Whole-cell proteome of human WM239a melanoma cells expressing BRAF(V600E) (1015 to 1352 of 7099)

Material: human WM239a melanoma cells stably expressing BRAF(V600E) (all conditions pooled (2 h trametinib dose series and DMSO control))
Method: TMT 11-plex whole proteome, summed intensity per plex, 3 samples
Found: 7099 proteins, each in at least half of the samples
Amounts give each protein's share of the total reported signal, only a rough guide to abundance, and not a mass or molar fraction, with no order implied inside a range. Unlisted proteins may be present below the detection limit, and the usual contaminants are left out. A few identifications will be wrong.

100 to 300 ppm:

| gene | protein id | description |
| --- | --- | --- |
| ABRACL | Q9P1F3 | Costars family protein ABRACL |
| ACACA | Q13085 | Acetyl-CoA carboxylase 1 |
| ACP1 | P24666 | Low molecular weight phosphotyrosine protein phosphatase |
| ACTL6A | O96019 | Actin-like protein 6A |
| AFG2A | Q8NB90 | ATPase family gene 2 protein homolog A |
| AHCYL1 | O43865 | S-adenosylhomocysteine hydrolase-like protein 1 |
| AIMP2 | Q13155 | Aminoacyl tRNA synthase complex-interacting multifunctional protein 2 |
| AK1 | P00568 | Adenylate kinase isoenzyme 1 |
| AKAP12 | Q02952 | A-kinase anchor protein 12 |
| AKR1A1 | P14550 | Aldo-keto reductase family 1 member A1 |
| AKT3 | Q9Y243 | RAC-gamma serine/threonine-protein kinase |
| ALDH18A1 | P54886 | Delta-1-pyrroline-5-carboxylate synthase |
| ALDH1B1 | P30837 | Aldehyde dehydrogenase X, mitochondrial |
| ALDH4A1 | P30038 | Delta-1-pyrroline-5-carboxylate dehydrogenase, mitochondrial |
| ALYREF | Q86V81 | THO complex subunit 4 |
| AMPD2 | Q01433 | AMP deaminase 2 |
| ANP32E | Q9BTT0 | Acidic leucine-rich nuclear phosphoprotein 32 family member E |
| ANXA11 | P50995 | Annexin A11 |
| ANXA4 | P09525 | Annexin A4 |
| AP1B1 | Q10567 | AP-1 complex subunit beta-1 |
| AP1G1 | O43747 | AP-1 complex subunit gamma-1 |
| AP2M1 | Q96CW1 | AP-2 complex subunit mu |
| APMAP | Q9HDC9 | Adipocyte plasma membrane-associated protein |
| ARHGAP1 | Q07960 | Rho GTPase-activating protein 1 |
| ARL6IP5 | O75915 | PRA1 family protein 3 |
| ARL8B | Q9NVJ2 | ADP-ribosylation factor-like protein 8B |
| ARMC9 | Q7Z3E5 | LisH domain-containing protein ARMC9 |
| ARPC3 | O15145 | Actin-related protein 2/3 complex subunit 3 |
| ASCC3 | Q8N3C0 | Activating signal cointegrator 1 complex subunit 3 |
| ASH1L | Q9NR48 | Histone-lysine N-methyltransferase ASH1L |
| ASNS | P08243 | Asparagine synthetase [glutamine-hydrolyzing] |
| ATAD3A | Q9NVI7 | ATPase family AAA domain-containing protein 3A |
| ATP1B1 | P05026 | Sodium/potassium-transporting ATPase subunit beta-1 |
| ATP5F1D | P30049 | ATP synthase F(1) complex subunit delta, mitochondrial |
| ATP5F1E/ATP5F1EP2 | P56381 | ATP synthase F(1) complex subunit epsilon, mitochondrial |
| ATP5IF1 | Q9UII2 | ATPase inhibitor, mitochondrial |
| ATP6V0A1 | Q93050 | V-type proton ATPase 116 kDa subunit a 1 |
| ATP6V0D1 | P61421 | V-type proton ATPase subunit d 1 |
| ATP6V1H | Q9UI12 | V-type proton ATPase subunit H |
| BAG3 | O95817 | BAG family molecular chaperone regulator 3 |
| BAX | Q07812 | Apoptosis regulator BAX |
| BLVRA | P53004 | Biliverdin reductase A |
| BLVRB | P30043 | Flavin reductase (NADPH) |
| BOLA2 | Q9H3K6 | BolA-like protein 2 |
| BOP1 | Q14137 | Ribosome biogenesis protein BOP1 |
| BRF1 | Q92994 | Transcription factor IIIB 90 kDa subunit |
| CAMK2D | Q13557 | Calcium/calmodulin-dependent protein kinase type II subunit delta |
| CAST | P20810 | Calpastatin |
| CAV1 | Q03135 | Caveolin-1 |
| CBR3 | O75828 | Carbonyl reductase [NADPH] 3 |
| CBX5 | P45973 | Chromobox protein homolog 5 |
| CD2AP | Q9Y5K6 | CD2-associated protein |
| CD59 | P13987 | CD59 glycoprotein |
| CDC5L | Q99459 | Cell division cycle 5-like protein |
| CDK1 | P06493 | Cyclin-dependent kinase 1 |
| CHORDC1 | Q9UHD1 | Cysteine and histidine-rich domain-containing protein 1 |
| CIAPIN1 | Q6FI81 | Anamorsin |
| CIRBP | Q14011 | Cold-inducible RNA-binding protein |
| CISD2 | Q8N5K1 | CDGSH iron-sulfur domain-containing protein 2 |
| CLCC1 | Q96S66 | Chloride channel CLIC-like protein 1 |
| CLINT1 | Q14677 | Clathrin interactor 1 |
| CLPX | O76031 | ATP-dependent clpX-like chaperone, mitochondrial |
| CMAS | Q8NFW8 | N-acylneuraminate cytidylyltransferase |
| CMPK1 | P30085 | UMP-CMP kinase |
| CNN2 | Q99439 | Calponin-2 |
| CNOT1 | A5YKK6 | CCR4-NOT transcription complex subunit 1 |
| CNPY2 | Q9Y2B0 | Protein canopy homolog 2 |
| COLGALT1 | Q8NBJ5 | Procollagen galactosyltransferase 1 |
| COPE | O14579 | Coatomer subunit epsilon |
| COPS3 | Q9UNS2 | COP9 signalosome complex subunit 3 |
| COPS4 | Q9BT78 | COP9 signalosome complex subunit 4 |
| COPZ1 | P61923 | Coatomer subunit zeta-1 |
| COX7C | P15954 | Cytochrome c oxidase subunit 7C, mitochondrial |
| CPNE1 | Q99829 | Copine-1 |
| CPSF6 | Q16630 | Cleavage and polyadenylation specificity factor subunit 6 |
| CRKL | P46109 | Crk-like protein |
| CSNK1A1 | P48729 | Casein kinase I isoform alpha |
| CTBP2 | P56545 | C-terminal-binding protein 2 |
| CTHRC1 | Q96CG8 | Collagen triple helix repeat-containing protein 1 |
| CTNND1 | O60716 | Catenin delta-1 |
| CTSA | P10619 | Lysosomal protective protein |
| CTSC | P53634 | Dipeptidyl peptidase 1 |
| CUL3 | Q13618 | Cullin-3 |
| CUL4B | Q13620 | Cullin-4B |
| CYCS | P99999 | Cytochrome c |
| CYP51A1 | Q16850 | Lanosterol 14-alpha demethylase |
| DAD1 | P61803 | Dolichyl-diphosphooligosaccharide--protein glycosyltransferase subunit DAD1 |
| DARS2 | Q6PI48 | Aspartate--tRNA ligase, mitochondrial |
| DBN1 | Q16643 | Drebrin |
| DCPS | Q96C86 | m7GpppX diphosphatase |
| DDX24 | Q9GZR7 | ATP-dependent RNA helicase DDX24 |
| DDX27 | Q96GQ7 | Probable ATP-dependent RNA helicase DDX27 |
| DDX42 | Q86XP3 | ATP-dependent RNA helicase DDX42 |
| DHX36 | Q9H2U1 | ATP-dependent DNA/RNA helicase DHX36 |
| DKC1 | O60832 | H/ACA ribonucleoprotein complex subunit DKC1 |
| DNAJA1 | P31689 | DnaJ homolog subfamily A member 1 |
| DNAJC10 | Q8IXB1 | DnaJ homolog subfamily C member 10 |
| DNAJC13 | O75165 | DnaJ homolog subfamily C member 13 |
| DNAJC7 | Q99615 | DnaJ homolog subfamily C member 7 |
| DOCK7 | Q96N67 | Dedicator of cytokinesis protein 7 |
| EBNA1BP2 | Q99848 | Probable rRNA-processing protein EBP2 |
| ECHS1 | P30084 | Enoyl-CoA hydratase, mitochondrial |
| EDF1 | O60869 | Endothelial differentiation-related factor 1 |
| EEF1E1 | O43324 | Eukaryotic translation elongation factor 1 epsilon-1 |
| EFHD2 | Q96C19 | EF-hand domain-containing protein D2 |
| EHD4 | Q9H223 | EH domain-containing protein 4 |
| EIF1/EIF1B | P41567 | Eukaryotic translation initiation factor 1 |
| EIF1AX/EIF1AY | P47813 | Eukaryotic translation initiation factor 1A, X-chromosomal |
| EIF2A | Q9BY44 | Eukaryotic translation initiation factor 2A |
| EIF2B1 | Q14232 | Translation initiation factor eIF2B subunit alpha |
| EIF3H | O15372 | Eukaryotic translation initiation factor 3 subunit H |
| EIF4E | P06730 | Eukaryotic translation initiation factor 4E |
| EIF6 | P56537 | Eukaryotic translation initiation factor 6 |
| EMC1 | Q8N766 | ER membrane protein complex subunit 1 |
| ENAH | Q8N8S7 | Protein enabled homolog |
| ENDOD1 | O94919 | Endonuclease domain-containing 1 protein |
| EXOSC10 | Q01780 | Exosome complex component 10 |
| FAF2 | Q96CS3 | FAS-associated factor 2 |
| FAM3C | Q92520 | Protein FAM3C |
| FKBP1A | P62942 | Peptidyl-prolyl cis-trans isomerase FKBP1A |
| FTSJ3 | Q8IY81 | pre-rRNA 2'-O-ribose RNA methyltransferase FTSJ3 |
| GAPVD1 | Q14C86 | GTPase-activating protein and VPS9 domain-containing protein 1 |
| GEMIN5 | Q8TEQ6 | Gem-associated protein 5 |
| GGCT | O75223 | Gamma-glutamylcyclotransferase |
| GIGYF2 | Q6Y7W6 | GRB10-interacting GYF protein 2 |
| GNA11 | P29992 | Guanine nucleotide-binding protein subunit alpha-11 |
| GNAI3 | P08754 | Guanine nucleotide-binding protein G(i) subunit alpha-3 |
| GNAS | P63092 | Guanine nucleotide-binding protein G(s) subunit alpha isoforms short |
| GNG12 | Q9UBI6 | Guanine nucleotide-binding protein G(I)/G(S)/G(O) subunit gamma-12 |
| GNL3 | Q9BVP2 | Guanine nucleotide-binding protein-like 3 |
| GOLGA3 | Q08378 | Golgin subfamily A member 3 |
| GOLGA4 | Q13439 | Golgin subfamily A member 4 |
| GOLGB1 | Q14789 | Golgin subfamily B member 1 |
| GPX4 | P36969 | Phospholipid hydroperoxide glutathione peroxidase GPX4 |
| GRSF1 | Q12849 | G-rich sequence factor 1 |
| HAT1 | O14929 | Histone acetyltransferase type B catalytic subunit |
| HCCS | P53701 | Holocytochrome c-type synthase |
| HCFC1 | P51610 | Host cell factor 1 |
| HDAC2 | Q92769 | Histone deacetylase 2 |
| HDAC5 | Q9UQL6 | Histone deacetylase 5 |
| HEATR1 | Q9H583 | HEAT repeat-containing protein 1 |
| HGS | O14964 | Hepatocyte growth factor-regulated tyrosine kinase substrate |
| HINT1 | P49773 | Adenosine 5'-monophosphoramidase HINT1 |
| HMBS | P08397 | Porphobilinogen deaminase |
| HMGB2 | P26583 | High mobility group protein B2 |
| HPRT1 | P00492 | Hypoxanthine-guanine phosphoribosyltransferase |
| IDH3B | O43837 | Isocitrate dehydrogenase [NAD] subunit beta, mitochondrial |
| IGF2BP1 | Q9NZI8 | Insulin-like growth factor 2 mRNA-binding protein 1 |
| IGF2BP2 | Q9Y6M1 | Insulin-like growth factor 2 mRNA-binding protein 2 |
| IMPDH1 | P20839 | Inosine-5'-monophosphate dehydrogenase 1 |
| IPO9 | Q96P70 | Importin-9 |
| ITGA3 | P26006 | Integrin alpha-3 |
| ITGA4 | P13612 | Integrin alpha-4 |
| KPNA1 | P52294 | Importin subunit alpha-5 |
| LAMA4 | Q16363 | Laminin subunit alpha-4 |
| LMO7 | Q8WWI1 | LIM domain only protein 7 |
| LONP1 | P36776 | Lon protease homolog, mitochondrial |
| LYAR | Q9NX58 | Cell growth-regulating nucleolar protein |
| LYPLA1 | O75608 | Acyl-protein thioesterase 1 |
| LYPLA2 | O95372 | Acyl-protein thioesterase 2 |
| MAGOHB/MAGOH | Q96A72 | Protein mago nashi homolog 2 |
| MANF | P55145 | Mesencephalic astrocyte-derived neurotrophic factor |
| MAP2K2 | P36507 | Dual specificity mitogen-activated protein kinase kinase 2 |
| MAT2B | Q9NZL9 | Methionine adenosyltransferase 2 subunit beta |
| MCTS1 | Q9ULC4 | Malignant T-cell-amplified sequence 1 |
| MESD | Q14696 | LRP chaperone MESD |
| MOGS | Q13724 | Mannosyl-oligosaccharide glucosidase |
| MOV10 | Q9HCE1 | Helicase MOV-10 |
| MRPL12 | P52815 | Large ribosomal subunit protein bL12m |
| MSH2 | P43246 | DNA mismatch repair protein Msh2 |
| MTR | Q99707 | Methionine synthase |
| MTREX | P42285 | Exosome RNA helicase MTR4 |
| MYH14 | Q7Z406 | Myosin-14 |
| NAE1 | Q13564 | NEDD8-activating enzyme E1 regulatory subunit |
| NAP1L4 | Q99733 | Nucleosome assembly protein 1-like 4 |
| NAPA | P54920 | Alpha-soluble NSF attachment protein |
| NCLN | Q969V3 | BOS complex subunit NCLN |
| NDUFAF4 | Q9P032 | NADH dehydrogenase [ubiquinone] 1 alpha subcomplex assembly factor 4 |
| NDUFB10 | O96000 | NADH dehydrogenase [ubiquinone] 1 beta subcomplex subunit 10 |
| NDUFS2 | O75306 | NADH dehydrogenase [ubiquinone] iron-sulfur protein 2, mitochondrial |
| NDUFV1 | P49821 | NADH dehydrogenase [ubiquinone] flavoprotein 1, mitochondrial |
| NMT1 | P30419 | Glycylpeptide N-tetradecanoyltransferase 1 |
| NOP58 | Q9Y2X3 | Nucleolar protein 58 |
| NPLOC4 | Q8TAT6 | Nuclear protein localization protein 4 homolog |
| NRDC | O43847 | Nardilysin |
| NT5C2 | P49902 | Cytosolic purine 5'-nucleotidase |
| NT5DC1 | Q5TFE4 | 5'-nucleotidase domain-containing protein 1 |
| NUCB2 | P80303 | Nucleobindin-2 |
| NUCKS1 | Q9H1E3 | Nuclear ubiquitous casein and cyclin-dependent kinase substrate 1 |
| NUDT21 | O43809 | Cleavage and polyadenylation specificity factor subunit 5 |
| NUP155 | O75694 | Nuclear pore complex protein Nup155 |
| NUP214 | P35658 | Nuclear pore complex protein Nup214 |
| NUP98 | P52948 | Nuclear pore complex protein Nup98-Nup96 |
| OXCT1 | P55809 | Succinyl-CoA:3-ketoacid coenzyme A transferase 1, mitochondrial |
| OXSR1 | O95747 | Serine/threonine-protein kinase OSR1 |
| P3H1 | Q32P28 | Prolyl 3-hydroxylase 1 |
| PAFAH1B3 | Q15102 | Platelet-activating factor acetylhydrolase IB subunit alpha1 |
| PAIP1 | Q9H074 | Polyadenylate-binding protein-interacting protein 1 |
| PAK2 | Q13177 | Serine/threonine-protein kinase PAK 2 |
| PBK | Q96KB5 | Lymphokine-activated killer T-cell-originated protein kinase |
| PCM1 | Q15154 | Pericentriolar material 1 protein |
| PDCD5 | O14737 | Programmed cell death protein 5 |
| PDIA5 | Q14554 | Protein disulfide-isomerase A5 |
| PDLIM5 | Q96HC4 | PDZ and LIM domain protein 5 |
| PEPD | P12955 | Xaa-Pro dipeptidase |
| PFDN5 | Q99471 | Prefoldin subunit 5 |
| PFKL | P17858 | ATP-dependent 6-phosphofructokinase, liver type |
| PFKM | P08237 | ATP-dependent 6-phosphofructokinase, muscle type |
| PGAM5 | Q96HS1 | Serine/threonine-protein phosphatase PGAM5, mitochondrial |
| PGLS | O95336 | 6-phosphogluconolactonase |
| PGM3 | O95394 | Phosphoacetylglucosamine mutase |
| PITPNA | Q00169 | Phosphatidylinositol transfer protein alpha isoform |
| PLXNA1 | Q9UIW2 | Plexin-A1 |
| PMPCA | Q10713 | Mitochondrial-processing peptidase subunit alpha |
| PNN | Q9H307 | Pinin |
| POGLUT3 | Q7Z4H8 | Protein O-glucosyltransferase 3 |
| POLR2A | P24928 | DNA-directed RNA polymerase II subunit RPB1 |
| PPME1 | Q9Y570 | Protein phosphatase methylesterase 1 |
| PPP1CA | P62136 | Serine/threonine-protein phosphatase PP1-alpha catalytic subunit |
| PRKCD | Q05655 | Protein kinase C delta type |
| PRNP | P04156 | Major prion protein |
| PRPF40A | O75400 | Pre-mRNA-processing factor 40 homolog A |
| PRPF6 | O94906 | Pre-mRNA-processing factor 6 |
| PSAP | P07602 | Prosaposin |
| PSIP1 | O75475 | PC4 and SFRS1-interacting protein |
| PSMB2 | P49721 | Proteasome subunit beta type-2 |
| PSMD8 | P48556 | 26S proteasome non-ATPase regulatory subunit 8 |
| PTPA | Q15257 | Serine/threonine-protein phosphatase 2A activator |
| PTPN1 | P18031 | Tyrosine-protein phosphatase non-receptor type 1 |
| PTPN11 | Q06124 | Tyrosine-protein phosphatase non-receptor type 11 |
| PTPN12 | Q05209 | Tyrosine-protein phosphatase non-receptor type 12 |
| PUS7 | Q96PZ0 | Pseudouridylate synthase 7 homolog |
| QDPR | P09417 | Dihydropteridine reductase |
| QKI | Q96PU8 | KH domain-containing RNA-binding protein QKI |
| RAB10 | P61026 | Ras-related protein Rab-10 |
| RAC1/RAC2/RAC3 | P63000 | Ras-related C3 botulinum toxin substrate 1 |
| RAD50 | Q92878 | DNA repair protein RAD50 |
| RALA | P11233 | Ras-related protein Ral-A |
| RAP1GDS1 | P52306 | Rap1 GTPase-GDP dissociation stimulator 1 |
| RBM12 | Q9NTZ6 | RNA-binding protein 12 |
| RBM39 | Q14498 | RNA-binding protein 39 |
| RCC1 | P18754 | Regulator of chromosome condensation |
| RECQL5 | O94762 | ATP-dependent DNA helicase Q5 |
| RHEB | Q15382 | GTP-binding protein Rheb |
| RHOG | P84095 | Rho-related GTP-binding protein RhoG |
| RNMT | O43148 | mRNA cap guanine-N(7) methyltransferase |
| ROCK1 | Q13464 | Rho-associated protein kinase 1 |
| RPL22L1 | Q6P5R6 | Ribosomal protein eL22-like |
| RPL26 | P61254 | Large ribosomal subunit protein uL24 |
| RPL35 | P42766 | Large ribosomal subunit protein uL29 |
| RPL37A | P61513 | Large ribosomal subunit protein eL43 |
| RPS27A | P62979 | Ubiquitin-ribosomal protein eS31 fusion protein |
| RPS5 | P46782 | Small ribosomal subunit protein uS7 |
| RRS1 | Q15050 | Ribosome biogenesis regulatory protein homolog |
| RSL1D1 | O76021 | Ribosomal L1 domain-containing protein 1 |
| S100A13 | Q99584 | Protein S100-A13 |
| SACS | Q9NZJ4 | Sacsin |
| SAMM50 | Q9Y512 | Sorting and assembly machinery component 50 homolog |
| SAR1A | Q9NR31 | Small COPII coat GTPase SAR1A |
| SCAMP3 | O14828 | Secretory carrier-associated membrane protein 3 |
| SCFD1 | Q8WVM8 | Sec1 family domain-containing protein 1 |
| SDCBP | O00560 | Syntenin-1 |
| SDHB | P21912 | Succinate dehydrogenase [ubiquinone] iron-sulfur subunit, mitochondrial |
| SEC13 | P55735 | Protein SEC13 homolog |
| SEC61A1 | P61619 | Protein transport protein Sec61 subunit alpha isoform 1 |
| SEC63 | Q9UGP8 | Translocation protein SEC63 homolog |
| SERPINB2 | P05120 | Plasminogen activator inhibitor 2 |
| SERPINB8 | P50452 | Serpin B8 |
| SETX | Q7Z333 | Probable helicase senataxin |
| SF1 | Q15637 | Splicing factor 1 |
| SF3A2 | Q15428 | Splicing factor 3A subunit 2 |
| SFXN3 | Q9BWM7 | Sideroflexin-3 |
| SGTA | O43765 | Small glutamine-rich tetratricopeptide repeat-containing protein alpha |
| SH3GL1 | Q99961 | Endophilin-A2 |
| SKIC3 | Q6PGP7 | Superkiller complex protein 3 |
| SLC1A5 | Q15758 | Neutral amino acid transporter B(0) |
| SLC25A11 | Q02978 | Mitochondrial 2-oxoglutarate/malate carrier protein |
| SMAP | O00193 | Small acidic protein |
| SMC1A | Q14683 | Structural maintenance of chromosomes protein 1A |
| SMC3 | Q9UQE7 | Structural maintenance of chromosomes protein 3 |
| SMCHD1 | A6NHR9 | Structural maintenance of chromosomes flexible hinge domain-containing protein 1 |
| SNRPB2 | P08579 | U2 small nuclear ribonucleoprotein B'' |
| SNRPG/SNRPGP15 | P62308 | Small nuclear ribonucleoprotein G |
| SNRPN/SNRPB | P63162 | Small nuclear ribonucleoprotein-associated protein N |
| SNTB1 | Q13884 | Beta-1-syntrophin |
| SNX2 | O60749 | Sorting nexin-2 |
| SOD2 | P04179 | Superoxide dismutase [Mn], mitochondrial |
| SORD | Q00796 | Sorbitol dehydrogenase |
| SPCS2 | Q15005 | Signal peptidase complex subunit 2 |
| SRPRB | Q9Y5M8 | Signal recognition particle receptor subunit beta |
| SRRM2 | Q9UQ35 | Serine/arginine repetitive matrix protein 2 |
| SRSF9 | Q13242 | Serine/arginine-rich splicing factor 9 |
| SSR4 | P51571 | Translocon-associated protein subunit delta |
| STAT3 | P40763 | Signal transducer and activator of transcription 3 |
| STAU1 | O95793 | Double-stranded RNA-binding protein Staufen homolog 1 |
| STOML2 | Q9UJZ1 | Stomatin-like protein 2, mitochondrial |
| STX7 | O15400 | Syntaxin-7 |
| STXBP1 | P61764 | Syntaxin-binding protein 1 |
| SUB1 | P53999 | Activated RNA polymerase II transcriptional coactivator p15 |
| SUMO2 | P61956 | Small ubiquitin-related modifier 2 |
| SUPT5H | O00267 | Transcription elongation factor SPT5 |
| TARDBP | Q13148 | TAR DNA-binding protein 43 |
| TAX1BP1 | Q86VP1 | Tax1-binding protein 1 |
| TBC1D15 | Q8TC07 | TBC1 domain family member 15 |
| TBCE | Q15813 | Tubulin-specific chaperone E |
| TBRG4 | Q969Z0 | FAST kinase domain-containing protein 4 |
| TCEA1 | P23193 | Transcription elongation factor A protein 1 |
| THEM4 | Q5T1C6 | Acyl-coenzyme A thioesterase THEM4 |
| TIMM44 | O43615 | Mitochondrial import inner membrane translocase subunit TIM44 |
| TM9SF2 | Q99805 | Transmembrane 9 superfamily member 2 |
| TMED2 | Q15363 | Transmembrane emp24 domain-containing protein 2 |
| TMED4 | Q7Z7H5 | Transmembrane emp24 domain-containing protein 4 |
| TMEM43 | Q9BTV4 | Transmembrane protein 43 |
| TOP2A | P11388 | DNA topoisomerase 2-alpha |
| TRIM33 | Q9UPN9 | E3 ubiquitin-protein ligase TRIM33 |
| TRIP12 | Q14669 | E3 ubiquitin-protein ligase TRIP12 |
| TSNAX | Q99598 | Translin-associated protein X |
| TTC1 | Q99614 | Tetratricopeptide repeat protein 1 |
| TUBB2A | Q13885 | Tubulin beta-2A chain |
| TUBB3 | Q13509 | Tubulin beta-3 chain |
| UBA3 | Q8TBC4 | NEDD8-activating enzyme E1 catalytic subunit |
| UBA6 | A0AVT1 | Ubiquitin-like modifier-activating enzyme 6 |
| UBE2D3 | P61077 | Ubiquitin-conjugating enzyme E2 D3 |
| UBE2K | P61086 | Ubiquitin-conjugating enzyme E2 K |
| UBE3C | Q15386 | Ubiquitin-protein ligase E3C |
| UBQLN1 | Q9UMX0 | Ubiquilin-1 |
| UBQLN4 | Q9NRR5 | Ubiquilin-4 |
| UBTF | P17480 | Nucleolar transcription factor 1 |
| UQCRQ | O14949 | Cytochrome b-c1 complex subunit 8 |
| UTP20 | O75691 | Small subunit processome component 20 homolog |
| WDR82 | Q6UXN9 | WD repeat-containing protein 82 |
| XPO7 | Q9UIA9 | Exportin-7 |
| XRN2 | Q9H0D6 | 5'-3' exoribonuclease 2 |
| YLPM1 | P49750 | YLP motif-containing protein 1 |
| YTHDF3 | Q7Z739 | YTH domain-containing family protein 3 |
| ZC3HAV1 | Q7Z2W4 | Zinc finger CCCH-type antiviral protein 1 |
| ZFR | Q96KR1 | Zinc finger RNA-binding protein |
| ZMPSTE24 | O75844 | CAAX prenyl protease 1 homolog |